== Dll4 (Delta-like protein 4), Mus musculus ==

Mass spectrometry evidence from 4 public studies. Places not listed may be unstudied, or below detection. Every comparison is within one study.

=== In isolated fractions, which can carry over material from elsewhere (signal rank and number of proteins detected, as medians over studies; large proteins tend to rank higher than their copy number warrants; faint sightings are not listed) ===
• dermal microvascular endothelial cells, extracellular vesicles | no. 550 of 3300 (1 study)

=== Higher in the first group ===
• Foxn1 overexpression vs GFP control, both in normoxia, in cultured mouse keratinocytes co-cultured with dermal fibroblasts: 24×

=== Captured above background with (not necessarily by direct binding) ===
• FZD4-BioID pull-down vs GFP-BioID pull-down, in streptavidin pull-downs of V5-FZD4-BioID from mouse bEnd.3 brain endothelial cells vs streptavidin pull-downs of GFP-BioID from mouse bEnd.3 brain endothelial cells: 6.8× (n=2)

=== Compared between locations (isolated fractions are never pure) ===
• lung vs liver, ZT7, in Mus musculus nuclear extract: quantified only in Lung ZT7 (n=3)